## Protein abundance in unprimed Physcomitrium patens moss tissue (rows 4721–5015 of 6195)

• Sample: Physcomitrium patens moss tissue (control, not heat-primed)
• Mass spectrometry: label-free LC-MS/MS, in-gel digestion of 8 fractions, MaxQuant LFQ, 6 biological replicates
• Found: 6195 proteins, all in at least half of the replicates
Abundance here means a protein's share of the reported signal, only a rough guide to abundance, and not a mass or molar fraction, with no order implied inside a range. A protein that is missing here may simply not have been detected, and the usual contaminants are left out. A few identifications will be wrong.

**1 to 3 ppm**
gene	protein_name	organism
ACL1	ACL1 AtACS-like ACC synthase	Physcomitrella patens
ARID1502	ARID/BRIGHT DNA-binding domain-containing protein	Physcomitrella patens
Bit1	Uncharacterized protein	Physcomitrella patens
CIPK06	CBL-interacting protein kinase 06	Physcomitrium patens
cpk18	Cpk18 calcium-dependent protein kinase	Physcomitrium patens
ETR2	ETR2 ethylene receptor	Physcomitrium patens
MOCS3	Adenylyltransferase and sulfurtransferase MOCS3	Physcomitrella patens
P02753xps		
PHY1	Phytochrome 1	Physcomitrium patens
PHY5a	Phytochrome	Physcomitrium patens
PHY5c	Phytochrome	Physcomitrium patens
PHYPADRAFT_104480	Uncharacterized protein	Physcomitrella patens
PHYPADRAFT_108661	Ribosomal protein L19	Physcomitrium patens
PHYPADRAFT_108917	Predicted protein	Physcomitrella patens
PHYPADRAFT_110266	Protein DETOXIFICATION	Physcomitrium patens
PHYPADRAFT_111525	Predicted protein	Physcomitrella patens
PHYPADRAFT_112168	Predicted protein	Physcomitrella patens
PHYPADRAFT_112861	Predicted protein	Physcomitrella patens
PHYPADRAFT_112983	phosphopantothenoylcysteine decarboxylase	Physcomitrium patens
PHYPADRAFT_113555	Uncharacterized protein	Physcomitrella patens
PHYPADRAFT_115130	Predicted protein	Physcomitrella patens
PHYPADRAFT_115979	Predicted protein	Physcomitrella patens
PHYPADRAFT_117135	Predicted protein	Physcomitrella patens
PHYPADRAFT_117187	Predicted protein	Physcomitrella patens
PHYPADRAFT_118668	Predicted protein	Physcomitrella patens
PHYPADRAFT_11886	Predicted protein	Physcomitrella patens
PHYPADRAFT_119755	Uncharacterized protein	Physcomitrella patens
PHYPADRAFT_119852	Uncharacterized protein	Physcomitrella patens
PHYPADRAFT_120764	Predicted protein	Physcomitrella patens
PHYPADRAFT_120784	Cytoplasmic tRNA 2-thiolation protein 2	Physcomitrella patens
PHYPADRAFT_120817	Bifunctional dihydrofolate reductase-thymidylate synthase	Physcomitrella patens
PHYPADRAFT_120835	NADPH--cytochrome P450 reductase	Physcomitrella patens
PHYPADRAFT_121223	Predicted protein	Physcomitrella patens
PHYPADRAFT_121549	Predicted protein	Physcomitrella patens
PHYPADRAFT_122760	Predicted protein	Physcomitrella patens
PHYPADRAFT_123523	Predicted protein	Physcomitrella patens
PHYPADRAFT_124325	Predicted protein	Physcomitrella patens
PHYPADRAFT_124381	Predicted protein	Physcomitrella patens
PHYPADRAFT_124527	Predicted protein	Physcomitrella patens
PHYPADRAFT_124844	DUF538 family protein	Physcomitrium patens
PHYPADRAFT_125071	Predicted protein	Physcomitrella patens
PHYPADRAFT_125178	Predicted protein	Physcomitrella patens
PHYPADRAFT_125498	Predicted protein	Physcomitrella patens
PHYPADRAFT_125638	Predicted protein	Physcomitrella patens
PHYPADRAFT_126031	Predicted protein	Physcomitrella patens
PHYPADRAFT_126351	Uncharacterized protein	Physcomitrella patens
PHYPADRAFT_127261	Predicted protein	Physcomitrella patens
PHYPADRAFT_127798	Predicted protein	Physcomitrella patens
PHYPADRAFT_128213	Predicted protein	Physcomitrella patens
PHYPADRAFT_128444	Predicted protein	Physcomitrella patens
PHYPADRAFT_128647	Predicted protein	Physcomitrella patens
PHYPADRAFT_129025	Predicted protein	Physcomitrella patens
PHYPADRAFT_129600	Predicted protein	Physcomitrella patens
PHYPADRAFT_130447	Predicted protein	Physcomitrella patens
PHYPADRAFT_131034	Alpha-1,4 glucan phosphorylase	Physcomitrella patens
PHYPADRAFT_131600	Predicted protein	Physcomitrella patens
PHYPADRAFT_133156	Predicted protein	Physcomitrella patens
PHYPADRAFT_133404	Predicted protein	Physcomitrella patens
PHYPADRAFT_133483	Predicted protein	Physcomitrella patens
PHYPADRAFT_13349	Predicted protein	Physcomitrella patens
PHYPADRAFT_134117	Predicted protein	Physcomitrella patens
PHYPADRAFT_134520	Predicted protein	Physcomitrella patens
PHYPADRAFT_134606	Predicted protein	Physcomitrella patens
PHYPADRAFT_135076	Predicted protein	Physcomitrella patens
PHYPADRAFT_135249	Predicted protein	Physcomitrella patens
PHYPADRAFT_135433	Predicted protein	Physcomitrella patens
PHYPADRAFT_135685	Predicted protein	Physcomitrella patens
PHYPADRAFT_135986	Predicted protein	Physcomitrella patens
PHYPADRAFT_136675	Predicted protein	Physcomitrella patens
PHYPADRAFT_136723	Predicted protein	Physcomitrella patens
PHYPADRAFT_136840	Predicted protein	Physcomitrella patens
PHYPADRAFT_137321	Predicted protein	Physcomitrella patens
PHYPADRAFT_137752	Transmembrane 9 superfamily member	Physcomitrella patens
PHYPADRAFT_138101	Predicted protein	Physcomitrella patens
PHYPADRAFT_138531	Predicted protein	Physcomitrella patens
PHYPADRAFT_138971	Peptidyl-prolyl cis-trans isomerase	Physcomitrella patens
PHYPADRAFT_139259	Predicted protein	Physcomitrella patens
PHYPADRAFT_139633	Predicted protein	Physcomitrella patens
PHYPADRAFT_139798	Predicted protein	Physcomitrella patens
PHYPADRAFT_139910	Predicted protein	Physcomitrella patens
PHYPADRAFT_140125	Predicted protein	Physcomitrella patens
PHYPADRAFT_140978	Uncharacterized protein	Physcomitrella patens
PHYPADRAFT_142350	Predicted protein	Physcomitrella patens
PHYPADRAFT_143170	Predicted protein	Physcomitrella patens
PHYPADRAFT_145270	Predicted protein	Physcomitrella patens
PHYPADRAFT_145288	Predicted protein	Physcomitrella patens
PHYPADRAFT_145951	Predicted protein	Physcomitrella patens
PHYPADRAFT_146618	Predicted protein	Physcomitrella patens
PHYPADRAFT_148104	Predicted protein	Physcomitrella patens
PHYPADRAFT_149610	Predicted protein	Physcomitrella patens
PHYPADRAFT_150039	Predicted protein	Physcomitrella patens
PHYPADRAFT_150199	Predicted protein	Physcomitrella patens
PHYPADRAFT_151990	Glycosyltransferase	Physcomitrella patens
PHYPADRAFT_152209	Predicted protein	Physcomitrella patens
PHYPADRAFT_152313	Cationic amino acid transporter C-terminal domain-containing protein	Physcomitrium patens
PHYPADRAFT_152380	Predicted protein	Physcomitrella patens
PHYPADRAFT_152476	Predicted protein	Physcomitrella patens
PHYPADRAFT_152500	Predicted protein	Physcomitrella patens
PHYPADRAFT_153935	Predicted protein	Physcomitrella patens
PHYPADRAFT_154523	Protein translocase subunit SecA	Physcomitrella patens
PHYPADRAFT_158469	Uncharacterized protein	Physcomitrella patens
PHYPADRAFT_158793	Uncharacterized protein	Physcomitrium patens
PHYPADRAFT_160080	Predicted protein	Physcomitrella patens
PHYPADRAFT_160388	Predicted protein	Physcomitrella patens
PHYPADRAFT_160906	Predicted protein	Physcomitrella patens
PHYPADRAFT_160926	DUF1990 domain-containing protein	Physcomitrium patens
PHYPADRAFT_161273	Predicted protein	Physcomitrella patens
PHYPADRAFT_162066	Predicted protein	Physcomitrella patens
PHYPADRAFT_162829	Predicted protein	Physcomitrella patens
PHYPADRAFT_162896	Phytocyanin domain-containing protein	Physcomitrium patens
PHYPADRAFT_163366	Predicted protein	Physcomitrella patens
PHYPADRAFT_163367	Predicted protein	Physcomitrella patens
PHYPADRAFT_163751	Uncharacterized protein	Physcomitrium patens
PHYPADRAFT_164300	Predicted protein	Physcomitrella patens
PHYPADRAFT_164957	Exocyst subunit Exo70 family protein	Physcomitrium patens
PHYPADRAFT_165339	Predicted protein	Physcomitrella patens
PHYPADRAFT_165743	Predicted protein	Physcomitrella patens
PHYPADRAFT_165800	Predicted protein	Physcomitrella patens
PHYPADRAFT_166224	Predicted protein	Physcomitrella patens
PHYPADRAFT_166955	Predicted protein	Physcomitrella patens
PHYPADRAFT_167168	Target of rapamycin complex subunit LST8	Physcomitrium patens
PHYPADRAFT_167367	Predicted protein	Physcomitrella patens
PHYPADRAFT_167983	Dynamin-related GTPase	Physcomitrium patens
PHYPADRAFT_168477	DNA 3'-5' helicase	Physcomitrium patens
PHYPADRAFT_169710	Predicted protein	Physcomitrella patens
PHYPADRAFT_169823	Predicted protein	Physcomitrella patens
PHYPADRAFT_169851	Predicted protein	Physcomitrella patens
PHYPADRAFT_169852	Predicted protein	Physcomitrella patens
PHYPADRAFT_170187	Predicted protein	Physcomitrella patens
PHYPADRAFT_170213	Uncharacterized protein	Physcomitrium patens
PHYPADRAFT_170262	GPI-anchor transamidase	Physcomitrium patens
PHYPADRAFT_170279	Uncharacterized protein	Physcomitrium patens
PHYPADRAFT_170536	Protein YIPF	Physcomitrium patens
PHYPADRAFT_170991	Predicted protein	Physcomitrella patens
PHYPADRAFT_171616	Predicted protein	Physcomitrella patens
PHYPADRAFT_172341	Formin-like protein	Physcomitrella patens
PHYPADRAFT_172386	Phosphatidylinositol-specific phospholipase C X domain-containing protein	Physcomitrium patens
PHYPADRAFT_172468	Predicted protein	Physcomitrella patens
PHYPADRAFT_172569	Uncharacterized protein	Physcomitrium patens
PHYPADRAFT_173106	Predicted protein	Physcomitrella patens
PHYPADRAFT_173340	Predicted protein	Physcomitrella patens
PHYPADRAFT_173474	Predicted protein	Physcomitrella patens
PHYPADRAFT_173519	Predicted protein	Physcomitrella patens
PHYPADRAFT_173527	Predicted protein	Physcomitrella patens
PHYPADRAFT_174056	Protein YIPF	Physcomitrella patens
PHYPADRAFT_174601	Uncharacterized protein	Physcomitrium patens
PHYPADRAFT_175733	Predicted protein	Physcomitrella patens
PHYPADRAFT_176547	NADP-dependent oxidoreductase domain-containing protein	Physcomitrium patens
PHYPADRAFT_177750	Haloacid dehalogenase-like hydrolase domain-containing protein	Physcomitrium patens
PHYPADRAFT_177879	Predicted protein	Physcomitrella patens
PHYPADRAFT_178359	Uncharacterized protein	Physcomitrella patens
PHYPADRAFT_179254	Predicted protein	Physcomitrella patens
PHYPADRAFT_180536	Predicted protein	Physcomitrella patens
PHYPADRAFT_181817	ATP-dependent RNA helicase	Physcomitrium patens
PHYPADRAFT_181901	Predicted protein	Physcomitrella patens
PHYPADRAFT_183911	Uncharacterized protein	Physcomitrium patens
PHYPADRAFT_184262	Serine/threonine-protein phosphatase	Physcomitrella patens
PHYPADRAFT_184387	CCR4-NOT transcription complex subunit 11	Physcomitrium patens
PHYPADRAFT_184823	Uncharacterized protein	Physcomitrium patens
PHYPADRAFT_184892	UBA domain-containing protein	Physcomitrium patens
PHYPADRAFT_185915	AAA+ ATPase domain-containing protein	Physcomitrium patens
PHYPADRAFT_186609	Predicted protein	Physcomitrella patens
PHYPADRAFT_186902	NAD-dependent epimerase/dehydratase domain-containing protein	Physcomitrium patens
PHYPADRAFT_187707	Predicted protein	Physcomitrella patens
PHYPADRAFT_187885	Predicted protein	Physcomitrella patens
PHYPADRAFT_188453	Predicted protein	Physcomitrella patens
PHYPADRAFT_188612	3-hydroxyisobutyryl-CoA hydrolase	Physcomitrium patens
PHYPADRAFT_188651	Predicted protein	Physcomitrella patens
PHYPADRAFT_189506	Non-lysosomal glucosylceramidase	Physcomitrella patens
PHYPADRAFT_190474	Alkyl transferase	Physcomitrium patens
PHYPADRAFT_190690	Sucrose-phosphatase	Physcomitrium patens
PHYPADRAFT_193515	Predicted protein	Physcomitrella patens
PHYPADRAFT_194001	Predicted protein	Physcomitrella patens
PHYPADRAFT_194593	Alpha-MPP	Physcomitrium patens
PHYPADRAFT_195286	Cytochrome P450	Physcomitrium patens
PHYPADRAFT_195698	3-ketoacyl-CoA synthase	Physcomitrium patens
PHYPADRAFT_195709	Protein kinase domain-containing protein	Physcomitrium patens
PHYPADRAFT_196607	Predicted protein	Physcomitrella patens
PHYPADRAFT_19709	Predicted protein	Physcomitrella patens
PHYPADRAFT_197495	V-type proton ATPase subunit a	Physcomitrella patens
PHYPADRAFT_197512	tRNA pseudouridine synthase	Physcomitrella patens
PHYPADRAFT_198924	Glutamine synthetase	Physcomitrium patens
PHYPADRAFT_199803	alpha-1,2-Mannosidase	Physcomitrella patens
PHYPADRAFT_200668	Predicted protein	Physcomitrium patens
PHYPADRAFT_201470	Predicted protein	Physcomitrella patens
PHYPADRAFT_20149	Predicted protein	Physcomitrella patens
PHYPADRAFT_202685	Vacuolar protein sorting-associated protein 29	Physcomitrium patens
PHYPADRAFT_202731	Flavin-containing monooxygenase	Physcomitrella patens
PHYPADRAFT_204007	Predicted protein	Physcomitrella patens
PHYPADRAFT_205345	Uncharacterized protein	Physcomitrium patens
PHYPADRAFT_205855	Uncharacterized protein	Physcomitrium patens
PHYPADRAFT_205972	WD40 repeat-containing protein SMU1	Physcomitrium patens
PHYPADRAFT_206064	Fucosyltransferase	Physcomitrium patens
PHYPADRAFT_207434	Uncharacterized protein	Physcomitrium patens
PHYPADRAFT_208854	Predicted protein	Physcomitrella patens
PHYPADRAFT_209243	Predicted protein	Physcomitrella patens
PHYPADRAFT_209618	Predicted protein	Physcomitrella patens
PHYPADRAFT_209652	inositol-3-phosphate synthase	Physcomitrium patens
PHYPADRAFT_211998	Uncharacterized protein	Physcomitrium patens
PHYPADRAFT_214078	PHD-type domain-containing protein	Physcomitrium patens
PHYPADRAFT_214349	Predicted protein	Physcomitrella patens
PHYPADRAFT_214849	Predicted protein	Physcomitrella patens
PHYPADRAFT_214865	3-oxoacyl-[acyl-carrier-protein] synthase	Physcomitrella patens
PHYPADRAFT_215146	Predicted protein	Physcomitrella patens
PHYPADRAFT_215392	GPN-loop GTPase	Physcomitrium patens
PHYPADRAFT_215526	AB hydrolase-1 domain-containing protein	Physcomitrium patens
PHYPADRAFT_216696	ATP synthase subunit O, mitochondrial	Physcomitrium patens
PHYPADRAFT_21847	Predicted protein	Physcomitrella patens
PHYPADRAFT_219810	Predicted protein	Physcomitrella patens
PHYPADRAFT_220890	Predicted protein	Physcomitrella patens
PHYPADRAFT_220935	Predicted protein	Physcomitrella patens
PHYPADRAFT_221270	Phospholipid-transporting ATPase	Physcomitrella patens
PHYPADRAFT_221366	Predicted protein	Physcomitrella patens
PHYPADRAFT_223169	Mevalonate kinase	Physcomitrella patens
PHYPADRAFT_225603	Predicted protein	Physcomitrella patens
PHYPADRAFT_225967	Brix domain-containing protein	Physcomitrium patens
PHYPADRAFT_226091	Predicted protein	Physcomitrella patens
PHYPADRAFT_227295	Predicted protein	Physcomitrella patens
PHYPADRAFT_229309	DNA-directed RNA polymerase subunit	Physcomitrium patens
PHYPADRAFT_230734	C2 domain-containing protein	Physcomitrium patens
PHYPADRAFT_231984	Methyltransferase	Physcomitrella patens
PHYPADRAFT_233115	Predicted protein	Physcomitrella patens
PHYPADRAFT_233290	Predicted protein	Physcomitrella patens
PHYPADRAFT_233385	Predicted protein	Physcomitrella patens
PHYPADRAFT_233417	C2 domain-containing protein	Physcomitrium patens
PHYPADRAFT_233474	Predicted protein	Physcomitrella patens
PHYPADRAFT_233642	Predicted protein	Physcomitrella patens
PHYPADRAFT_233677	Uncharacterized protein	Physcomitrella patens
PHYPADRAFT_233732	GPI-anchored wall transfer protein	Physcomitrium patens
PHYPADRAFT_234170	Predicted protein	Physcomitrella patens
PHYPADRAFT_234441	Predicted protein	Physcomitrella patens
PHYPADRAFT_234967	CTLH domain-containing protein	Physcomitrium patens
PHYPADRAFT_24014	Predicted protein	Physcomitrella patens
PHYPADRAFT_24089	Predicted protein	Physcomitrella patens
PHYPADRAFT_31533	Predicted protein	Physcomitrella patens
PHYPADRAFT_31656	Pectinesterase	Physcomitrella patens
PHYPADRAFT_31765	Pectinesterase	Physcomitrella patens
PHYPADRAFT_3338	Predicted protein	Physcomitrella patens
PHYPADRAFT_34527	Predicted protein	Physcomitrella patens
PHYPADRAFT_3694	Predicted protein	Physcomitrella patens
PHYPADRAFT_41326	Predicted protein	Physcomitrella patens
PHYPADRAFT_41754	Predicted protein	Physcomitrella patens
PHYPADRAFT_44470	Predicted protein	Physcomitrella patens
PHYPADRAFT_46141	Predicted protein	Physcomitrella patens
PHYPADRAFT_46175	Predicted protein	Physcomitrella patens
PHYPADRAFT_46824	Predicted protein	Physcomitrella patens
PHYPADRAFT_47304	Predicted protein	Physcomitrella patens
PHYPADRAFT_47417	Predicted protein	Physcomitrella patens
PHYPADRAFT_49493	Predicted protein	Physcomitrella patens
PHYPADRAFT_50496	Uncharacterized protein	Physcomitrella patens
PHYPADRAFT_50846	Predicted protein	Physcomitrella patens
PHYPADRAFT_5170	Predicted protein	Physcomitrella patens
PHYPADRAFT_52515	Uncharacterized protein	Physcomitrella patens
PHYPADRAFT_53626	Predicted protein	Physcomitrella patens
PHYPADRAFT_56898	Protein DETOXIFICATION	Physcomitrella patens
PHYPADRAFT_57325	Predicted protein	Physcomitrella patens
PHYPADRAFT_58148	Uncharacterized protein	Physcomitrium patens
PHYPADRAFT_58869	Predicted protein	Physcomitrella patens
PHYPADRAFT_60948	Predicted protein	Physcomitrella patens
PHYPADRAFT_63934	Uncharacterized protein	Physcomitrella patens
PHYPADRAFT_64045	Uncharacterized protein	Physcomitrella patens
PHYPADRAFT_64219	Predicted protein	Physcomitrella patens
PHYPADRAFT_65027	Protein kinase domain-containing protein	Physcomitrium patens
PHYPADRAFT_65820	Predicted protein	Physcomitrella patens
PHYPADRAFT_6803	Predicted protein	Physcomitrella patens
PHYPADRAFT_68636	Alpha-galactosidase	Physcomitrella patens
PHYPADRAFT_69305	Predicted protein	Physcomitrella patens
PHYPADRAFT_70281	Predicted protein	Physcomitrella patens
PHYPADRAFT_71677	Predicted protein	Physcomitrella patens
PHYPADRAFT_72662	Predicted protein	Physcomitrium patens
PHYPADRAFT_74011	Predicted protein	Physcomitrella patens
PHYPADRAFT_77872	Predicted protein	Physcomitrella patens
PHYPADRAFT_78335	Predicted protein	Physcomitrella patens
PHYPADRAFT_82129	Predicted protein	Physcomitrella patens
PHYPADRAFT_82907	Predicted protein	Physcomitrella patens
PHYPADRAFT_83795	Predicted protein	Physcomitrella patens
PHYPADRAFT_84429	Predicted protein	Physcomitrella patens
PHYPADRAFT_86017	Predicted protein	Physcomitrella patens
PHYPADRAFT_86273	Predicted protein	Physcomitrella patens
PHYPADRAFT_89614	Predicted protein	Physcomitrella patens
PHYPADRAFT_93276	Predicted protein	Physcomitrella patens
PHYPADRAFT_96034	Predicted protein	Physcomitrella patens
PHYPADRAFT_96911	Predicted protein	Physcomitrella patens
PHYPADRAFT_98857	Predicted protein	Physcomitrella patens
PHYPADRAFT_99071	Uncharacterized protein	Physcomitrium patens
ppabca5	ATP-binding cassette transporter, subfamily A, member 5, group ATH protein PpABCA5	Physcomitrella patens
ppabcb14	ATP-binding cassette transporter, subfamily B, member 14, group MDR/PGP protein PpABCB14	Physcomitrella patens
ppabcc7	ATP-binding cassette transporter, subfamily C, member 7, group MRP protein PpABCC7	Physcomitrella patens
ppabcf2	ATP-binding cassette transporter, subfamily F, member 1 protein PpABCF2	Physcomitrium patens
ppCRY1a	Blue light photoreceptor cryptochrome	Physcomitrium patens
PpLOX11	Uncharacterized protein	Physcomitrella patens
PRMT1501	Protein arginine N-methyltransferase	Physcomitrella patens
SRT1504	NAD-dependent protein deacylase	Physcomitrium patens
SYP12B1	Qa-SNARE, Sso1/Syntaxin1-type, SYP12B-group	Physcomitrium patens
VAMP72B1	R-SNARE, VAMP72-family	Physcomitrium patens